== VIT_02s0025g05140 ATP-dependent Clp protease proteolytic subunit, Vitis vinifera ==

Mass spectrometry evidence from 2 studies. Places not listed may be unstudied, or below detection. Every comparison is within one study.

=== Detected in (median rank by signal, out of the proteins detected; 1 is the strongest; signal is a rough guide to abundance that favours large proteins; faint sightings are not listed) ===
- berry mesocarp: #780 of 1400 (1 study)
- leaf: #1600 of 2900 (1 study)
- leaf (Vitis vinifera with Grapevine red blotch virus): #1700 of 3000 (1 study)
- leaf petiole: #2500 of 3900 (1 study)
- leaf petiole (Vitis vinifera with Grapevine red blotch virus): #2800 of 4000 (1 study)

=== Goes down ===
- veraison vs pre-veraison — berry mesocarp of Niagara Rosada grapevine — 2.3× (n=3)
- post-veraison vs pre-veraison — berry mesocarp of Niagara Rosada grapevine — 4.8× (n=3)
- post-veraison vs veraison — berry mesocarp of Niagara Rosada grapevine — 2.1× (n=3)